# SFPQ, Uncharacterized protein in Gallus gallus

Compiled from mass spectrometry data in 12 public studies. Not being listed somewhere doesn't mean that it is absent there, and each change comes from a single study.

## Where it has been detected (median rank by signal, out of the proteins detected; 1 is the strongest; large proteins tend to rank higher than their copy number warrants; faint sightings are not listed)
  bursa of Fabricius (Gallus gallus with Reticuloendotheliosis virus): rank 28 of 5600 (1 study)
  chondrogenic micromass culture: rank 110 of 5900 (1 study)
  DT40 cells: rank 200 of 5100 (2 studies, 170 to 230)
  midbrain: rank 280 of 5800 (1 study)
  brain: rank 320 of 6300 (1 study)
  embryonic fibroblasts: rank 320 of 2300 (1 study)
  skeletal muscle: rank 260 of 1000 (1 study)
  liver: rank 590 of 3300 (2 studies, 370 to 810)
  breast muscle: rank 890 of 1300 (1 study)

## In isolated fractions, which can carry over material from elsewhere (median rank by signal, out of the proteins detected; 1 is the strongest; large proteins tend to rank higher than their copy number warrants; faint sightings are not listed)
  DT40 cells, chromatin: rank 19 of 4200 (1 study)

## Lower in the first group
  chondrogenic micromass cultures from chicken embryonic limb bud chondroprogenitor cells | day 15 vs day 1 of chondrogenic culture | 2.8-fold (n=3)
  chondrogenic micromass cultures from chicken embryonic limb bud chondroprogenitor cells | day 6 vs day 1 of chondrogenic culture | 3.3-fold (n=3)

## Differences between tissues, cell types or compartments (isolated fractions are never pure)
  Gallus gallus embryo cells | migrasomes (collagen) vs cell body | 3-fold lower (n=3)
  Gallus gallus embryo cells | migrasomes (trypsin) vs cell body | 2.4-fold lower (n=2)

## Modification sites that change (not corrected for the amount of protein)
  T627 phosphorylation (A0A1D5P8I3): chicken embryos (blastoderm) | diapause (cold storage at 16 °C for about a week) vs fresh | 1.5-fold lower (n=3)